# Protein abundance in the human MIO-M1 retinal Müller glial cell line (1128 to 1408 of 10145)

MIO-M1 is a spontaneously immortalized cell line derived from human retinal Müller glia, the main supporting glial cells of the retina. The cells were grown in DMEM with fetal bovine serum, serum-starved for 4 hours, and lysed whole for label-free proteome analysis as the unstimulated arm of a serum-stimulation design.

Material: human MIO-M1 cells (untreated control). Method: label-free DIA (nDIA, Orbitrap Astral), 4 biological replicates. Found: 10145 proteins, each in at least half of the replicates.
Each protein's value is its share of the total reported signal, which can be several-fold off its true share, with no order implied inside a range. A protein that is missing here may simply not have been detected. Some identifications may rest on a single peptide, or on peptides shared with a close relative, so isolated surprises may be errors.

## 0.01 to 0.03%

| gene name | name |
| --- | --- |
| ABCE1 | ATP-binding cassette sub-family E member 1 |
| ACBD3 | Golgi resident protein GCP60 |
| ACOT13 | Acyl-coenzyme A thioesterase 13 |
| ACOX1 | Peroxisomal acyl-coenzyme A oxidase 1 |
| ACSL3 | Fatty acid CoA ligase Acsl3 |
| ACTR3B | Actin-related protein 3B |
| ADD1 | Alpha-adducin |
| ADIRF | Adipogenesis regulatory factor |
| ADK | Adenosine kinase |
| ADSL | Adenylosuccinate lyase |
| AGPS | Alkyldihydroxyacetonephosphate synthase, peroxisomal |
| AHCYL1 | S-adenosylhomocysteine hydrolase-like protein 1 |
| AIP | AH receptor-interacting protein |
| AK3 | GTP:AMP phosphotransferase AK3, mitochondrial |
| ALCAM | CD166 antigen |
| AMPD3 | AMP deaminase 3 |
| ANP32E | Acidic leucine-rich nuclear phosphoprotein 32 family member E |
| ANXA11 | Annexin A11 |
| AP2M1 | AP-2 complex subunit mu |
| AP3D1 | AP-3 complex subunit delta-1 |
| ARHGEF2 | Rho guanine nucleotide exchange factor 2 |
| ARL2 | ADP-ribosylation factor-like protein 2 |
| ARPP19 | cAMP-regulated phosphoprotein 19 |
| ASS1 | Argininosuccinate synthase |
| ATOX1 | Copper transport protein ATOX1 |
| ATP5PF | ATP synthase peripheral stalk subunit F6, mitochondrial |
| ATP6V0D1 | V-type proton ATPase subunit d 1 |
| ATP6V0D2 | V-type proton ATPase subunit d 2 |
| ATP6V1B1 | V-type proton ATPase subunit B, kidney isoform |
| ATP6V1E1 | V-type proton ATPase subunit E 1 |
| ATP6V1G1 | V-type proton ATPase subunit G 1 |
| ATXN2L | Ataxin-2-like protein |
| BAG6 | Large proline-rich protein BAG6 |
| BCAT1 | Branched-chain-amino-acid aminotransferase, cytosolic |
| BCLAF1 | Bcl-2-associated transcription factor 1 |
| BOLA2 | BolA-like protein 2 |
| BPNT1 | 3'(2'),5'-bisphosphate nucleotidase 1 |
| BRIX1 | Ribosome biogenesis protein BRX1 homolog |
| BUD31 | Protein BUD31 homolog |
| C11orf68 | UPF0696 protein C11orf68 |
| CAP2 | Adenylyl cyclase-associated protein 2 |
| CARHSP1 | Calcium-regulated heat-stable protein 1 |
| CARS1 | Cysteine--tRNA ligase, cytoplasmic |
| CAST | Calpastatin |
| CCDC124 | Coiled-coil domain-containing protein 124 |
| CCN1 | CCN family member 1 |
| CD99 | CD99 antigen |
| CHD4 | Chromodomain-helicase-DNA-binding protein 4 |
| CHLSN | Protein cholesin |
| CIAPIN1 | Anamorsin |
| CIRBP | Cold-inducible RNA-binding protein |
| CKAP5 | Cytoskeleton-associated protein 5 |
| CLPX | ATP-dependent clpX-like chaperone, mitochondrial |
| COL12A1 | Collagen alpha-1(XII) chain |
| COL6A1 | Collagen alpha-1(VI) chain |
| COPS2 | COP9 signalosome complex subunit 2 |
| COPS4 | COP9 signalosome complex subunit 4 |
| COPS6 | COP9 signalosome complex subunit 6 |
| COPS8 | COP9 signalosome complex subunit 8 |
| CPNE5 | Copine-5 |
| CPPED1 | Serine/threonine-protein phosphatase CPPED1 |
| CPSF6 | Cleavage and polyadenylation specificity factor subunit 6 |
| CRABP1 | Cellular retinoic acid-binding protein 1 |
| CRKL | Crk-like protein |
| CRTAP | Cartilage-associated protein |
| CSRP2 | Cysteine and glycine-rich protein 2 |
| CTBP2 | C-terminal-binding protein 2 |
| CTSC | Dipeptidyl peptidase 1 |
| CYB5R1 | NADH-cytochrome b5 reductase 1 |
| DAZAP1 | DAZ-associated protein 1 |
| DCPS | m7GpppX diphosphatase |
| DDX19A | ATP-dependent RNA helicase DDX19A |
| DDX23 | Probable ATP-dependent RNA helicase DDX23 |
| DDX42 | ATP-dependent RNA helicase DDX42 |
| DNAJA2 | DnaJ homolog subfamily A member 2 |
| DNAJB1 | DnaJ homolog subfamily B member 1 |
| DNAJC7 | DnaJ homolog subfamily C member 7 |
| DRAP1 | Dr1-associated corepressor |
| DRG1 | Developmentally-regulated GTP-binding protein 1 |
| DYNC1LI1 | Cytoplasmic dynein 1 light intermediate chain 1 |
| DYNLL2 | Dynein light chain 2, cytoplasmic |
| EBNA1BP2 | Probable rRNA-processing protein EBP2 |
| EDC4 | Enhancer of mRNA-decapping protein 4 |
| EIF2AK2 | Interferon-induced, double-stranded RNA-activated protein kinase |
| EIF2S2 | Eukaryotic translation initiation factor 2 subunit 2 |
| EIF4E | Eukaryotic translation initiation factor 4E |
| EIF4G3 | Eukaryotic translation initiation factor 4 gamma 3 |
| EMC1 | ER membrane protein complex subunit 1 |
| EPB41L2 | Band 4.1-like protein 2 |
| EPDR1 | Mammalian ependymin-related protein 1 |
| ERLIN1 | Erlin-1 |
| ERO1A | ERO1-like protein alpha |
| ESYT2 | Extended synaptotagmin-2 |
| FABP5 | Fatty acid-binding protein 5 |
| FAM114A1 | Protein NOXP20 |
| FAM98B | Protein FAM98B |
| FKBP2 | Peptidyl-prolyl cis-trans isomerase FKBP2 |
| FKBP3 | Peptidyl-prolyl cis-trans isomerase FKBP3 |
| FLII | Protein flightless-1 homolog |
| FTH1 | Ferritin heavy chain |
| GCLM | Glutamate--cysteine ligase regulatory subunit |
| GCN1 | Stalled ribosome sensor GCN1 |
| GFM1 | Elongation factor G, mitochondrial |
| GFUS | GDP-L-fucose synthase |
| GLG1 | Golgi apparatus protein 1 |
| GNB1 | Guanine nucleotide-binding protein G(I)/G(S)/G(T) subunit beta-1 |
| GNL3 | Guanine nucleotide-binding protein-like 3 |
| GNPDA1 | Glucosamine-6-phosphate deaminase 1 |
| GPX1 | Glutathione peroxidase 1 |
| GRB2 | Growth factor receptor-bound protein 2 |
| GSDME | Gasdermin-E |
| GSR | Glutathione reductase, mitochondrial |
| H1-0 | Histone H1.0 |
| HCFC1 | Host cell factor 1 |
| HLA-C | HLA class I histocompatibility antigen, C alpha chain |
| HMGA1 | High mobility group protein HMG-I/HMG-Y |
| IARS2 | Isoleucine--tRNA ligase, mitochondrial |
| IER3IP1 | Immediate early response 3-interacting protein 1 |
| IGF2BP3 | Insulin-like growth factor 2 mRNA-binding protein 3 |
| IMMT | MICOS complex subunit MIC60 |
| KIF5C | Kinesin heavy chain isoform 5C |
| KPNA1 | Importin subunit alpha-5 |
| KRR1 | KRR1 small subunit processome component homolog |
| KRT6A | Keratin, type II cytoskeletal 6A |
| LAMTOR1 | Ragulator complex protein LAMTOR1 |
| LAMTOR5 | Ragulator complex protein LAMTOR5 |
| LANCL1 | Glutathione S-transferase LANCL1 |
| LARP1 | La-related protein 1 |
| LBR | Delta(14)-sterol reductase LBR |
| LIPA | Lysosomal acid lipase/cholesteryl ester hydrolase |
| LONP1 | Lon protease homolog, mitochondrial |
| LSM12 | Protein LSM12 |
| LSM2 | U6 snRNA-associated Sm-like protein LSm2 |
| LSS | Lanosterol synthase |
| LUC7L | Putative RNA-binding protein Luc7-like 1 |
| LYPLA1 | Acyl-protein thioesterase 1 |
| LZIC | Protein LZIC |
| MAP1LC3B2/MAP1LC3B | Microtubule-associated protein 1 light chain 3 beta 2 |
| MCFD2 | Multiple coagulation factor deficiency protein 2 |
| MCM5 | DNA replication licensing factor MCM5 |
| MKI67 | Proliferation marker protein Ki-67 |
| MOB1B | MOB kinase activator 1B |
| MRPS23 | Small ribosomal subunit protein mS23 |
| MRTO4 | mRNA turnover protein 4 homolog |
| MTCH2 | Mitochondrial carrier homolog 2 |
| MTHFD2 | Bifunctional methylenetetrahydrofolate dehydrogenase/cyclohydrolase, mitochondrial |
| N4BP1 | NEDD4-binding protein 1 |
| NAPG | Gamma-soluble NSF attachment protein |
| NAT10 | RNA cytidine acetyltransferase |
| NDRG3 | Protein NDRG3 |
| NDUFA5 | NADH dehydrogenase [ubiquinone] 1 alpha subcomplex subunit 5 |
| NDUFV1 | NADH dehydrogenase [ubiquinone] flavoprotein 1, mitochondrial |
| NDUFV2 | NADH dehydrogenase [ubiquinone] flavoprotein 2, mitochondrial |
| NET1 | Neuroepithelial cell-transforming gene 1 protein |
| NIT2 | Omega-amidase NIT2 |
| NNT | NAD(P) transhydrogenase, mitochondrial |
| NOL7 | U3 small nucleolar RNA-associated protein NOL7 |
| NOMO2 | BOS complex subunit NOMO2 |
| NOP2 | 28S rRNA (cytosine(4447)-C(5))-methyltransferase |
| NOP56 | Nucleolar protein 56 |
| NOP58 | Nucleolar protein 58 |
| NPLOC4 | Nuclear protein localization protein 4 homolog |
| NQO2 | Ribosyldihydronicotinamide dehydrogenase [quinone] |
| NRDC | Nardilysin |
| NSDHL | Sterol-4-alpha-carboxylate 3-dehydrogenase, decarboxylating |
| NUDT5 | ADP-sugar pyrophosphatase |
| NUMA1 | Nuclear mitotic apparatus protein 1 |
| NUP107 | Nuclear pore complex protein Nup107 |
| NUP205 | Nuclear pore complex protein Nup205 |
| OGDH | 2-oxoglutarate dehydrogenase complex component E1 |
| OSTF1 | Osteoclast-stimulating factor 1 |
| PAK1 | Serine/threonine-protein kinase PAK 1 |
| PAK2 | Serine/threonine-protein kinase PAK 2 |
| PAPSS1 | Bifunctional 3'-phosphoadenosine 5'-phosphosulfate synthase 1 |
| PBDC1 | Protein PBDC1 |
| PDCD10 | Programmed cell death protein 10 |
| PDLIM4 | PDZ and LIM domain protein 4 |
| PDXK | Pyridoxal kinase |
| PFKM | ATP-dependent 6-phosphofructokinase, muscle type |
| PFN3 | Profilin-3 |
| PITPNB | Phosphatidylinositol transfer protein beta isoform |
| PLD3 | 5'-3' exonuclease PLD3 |
| PNN | Pinin |
| PNPT1 | Polyribonucleotide nucleotidyltransferase 1, mitochondrial |
| POFUT2 | GDP-fucose protein O-fucosyltransferase 2 |
| POLR2L | DNA-directed RNA polymerases I, II, and III subunit RPABC5 |
| PON2 | Serum paraoxonase/arylesterase 2 |
| PQBP1 | Polyglutamine-binding protein 1 |
| PRKACA | cAMP-dependent protein kinase catalytic subunit alpha |
| PRKACB | cAMP-dependent protein kinase catalytic subunit beta |
| PRKAR2A | cAMP-dependent protein kinase type II-alpha regulatory subunit |
| PRPF6 | Pre-mRNA-processing factor 6 |
| PRPS1 | Ribose-phosphate pyrophosphokinase 1 |
| PSIP1 | PC4 and SFRS1-interacting protein |
| PSME2 | Proteasome activator complex subunit 2 |
| PSMG1 | Proteasome assembly chaperone 1 |
| PTBP2 | Polypyrimidine tract-binding protein 2 |
| QDPR | Dihydropteridine reductase |
| RALA | Ras-related protein Ral-A |
| RANBP17 | Ran-binding protein 17 |
| RBM25 | RNA-binding protein 25 |
| RBM39 | RNA-binding protein 39 |
| RNPS1 | RNA-binding protein with serine-rich domain 1 |
| RO60 | RNA-binding protein RO60 |
| RPA2 | Replication protein A 32 kDa subunit |
| RRAGD | Ras-related GTP-binding protein D |
| RRM1 | Ribonucleoside-diphosphate reductase large subunit |
| RTN3 | Reticulon-3 |
| SACM1L | Phosphatidylinositol-3-phosphatase SAC1 |
| SAXO3 | Stabilizer of axonemal microtubules 3 |
| SDCBP | Syntenin-1 |
| SDHA | Succinate dehydrogenase [ubiquinone] flavoprotein subunit, mitochondrial |
| SDHB | Succinate dehydrogenase [ubiquinone] iron-sulfur subunit, mitochondrial |
| SEC23A | Protein transport protein Sec23A |
| SEPTIN10 | Septin-10 |
| SERPINB8 | Serpin B8 |
| SF3A1 | Splicing factor 3A subunit 1 |
| SH3GLB1 | Endophilin-B1 |
| SLC16A1 | Monocarboxylate transporter 1 |
| SLC25A4 | ADP/ATP translocase 1 |
| SLC4A7 | Sodium bicarbonate cotransporter 3 |
| SLC7A5 | Large neutral amino acids transporter small subunit 1 |
| SMC2 | Structural maintenance of chromosomes protein 2 |
| SMC4 | Structural maintenance of chromosomes protein 4 |
| SNRNP200 | U5 small nuclear ribonucleoprotein 200 kDa helicase |
| SNRPF | Small nuclear ribonucleoprotein F |
| SNRPGP15 | Putative small nuclear ribonucleoprotein G-like protein 15 |
| SNTB2 | Beta-2-syntrophin |
| SNX3 | Sorting nexin-3 |
| SNX9 | Sorting nexin-9 |
| SORD | Sorbitol dehydrogenase |
| SPCS2 | Signal peptidase complex subunit 2 |
| SQOR | Sulfide:quinone oxidoreductase, mitochondrial |
| SRP54 | Signal recognition particle subunit SRP54 |
| SRP68 | Signal recognition particle subunit SRP68 |
| SRRT | Serrate RNA effector molecule homolog |
| SRSF10 | Serine/arginine-rich splicing factor 10 |
| SRSF11 | Serine/arginine-rich splicing factor 11 |
| STAT1 | Signal transducer and activator of transcription 1-alpha/beta |
| STAT3 | Signal transducer and activator of transcription 3 |
| STK24 | Serine/threonine-protein kinase 24 |
| STT3B | Dolichyl-diphosphooligosaccharide--protein glycosyltransferase subunit STT3B |
| STX12 | Syntaxin-12 |
| SUCLG1 | Succinate--CoA ligase [ADP/GDP-forming] subunit alpha, mitochondrial |
| SUCLG2 | Succinate--CoA ligase [GDP-forming] subunit beta, mitochondrial |
| TARS3 | Threonine--tRNA ligase 2, cytoplasmic |
| THBS1 | Thrombospondin-1 |
| TIMM13 | Mitochondrial import inner membrane translocase subunit Tim13 |
| TLN2 | Talin-2 |
| TMED2 | Transmembrane emp24 domain-containing protein 2 |
| TMEM263 | Transmembrane protein 263 |
| TNKS1BP1 | 182 kDa tankyrase-1-binding protein |
| TNPO3 | Transportin-3 |
| TOMM34 | Mitochondrial import receptor subunit TOM34 |
| TPP1 | Tripeptidyl-peptidase 1 |
| TPR | Nucleoprotein TPR |
| TRAM1 | Translocating chain-associated membrane protein 1 |
| TRIP6 | Thyroid receptor-interacting protein 6 |
| TSPO | Translocator protein |
| TTC1 | Tetratricopeptide repeat protein 1 |
| TWF1 | Twinfilin-1 |
| UAP1L1 | UDP-N-acetylhexosamine pyrophosphorylase-like protein 1 |
| UBA2 | SUMO-activating enzyme subunit 2 |
| UBA3 | NEDD8-activating enzyme E1 catalytic subunit |
| UBA6 | Ubiquitin-like modifier-activating enzyme 6 |
| UBE2D2 | Ubiquitin-conjugating enzyme E2 D2 |
| UBR4 | E3 ubiquitin-protein ligase UBR4 |
| UFL1 | E3 UFM1-protein ligase 1 |
| UMPS | Uridine 5'-monophosphate synthase |
| UPF1 | Regulator of nonsense transcripts 1 |
| UQCRB | Cytochrome b-c1 complex subunit 7 |
| USP10 | Ubiquitin carboxyl-terminal hydrolase 10 |
| VASP | Vasodilator-stimulated phosphoprotein |
| VPS29 | Vacuolar protein sorting-associated protein 29 |
| VTA1 | Vacuolar protein sorting-associated protein VTA1 homolog |
| WDR43 | WD repeat-containing protein 43 |
| XPNPEP1 | Xaa-Pro aminopeptidase 1 |
| XPO5 | Exportin-5 |
| XPOT | Exportin-T |
| XRN2 | 5'-3' exoribonuclease 2 |
| YES1 | Tyrosine-protein kinase Yes |